== Danio rerio wu:fi32a11 – Uncharacterized protein LOC550501 precursor [Q567K3] ==

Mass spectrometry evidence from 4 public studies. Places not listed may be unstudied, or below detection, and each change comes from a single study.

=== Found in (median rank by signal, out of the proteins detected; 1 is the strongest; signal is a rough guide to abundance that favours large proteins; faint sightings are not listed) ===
- larval trunk; rank 900 of 5700 (1 study)
- larva; rank 940 of 6000 (1 study)
- sperm; rank 1400 of 4700 (1 study)
- eye; rank 1700 of 2700 (1 study)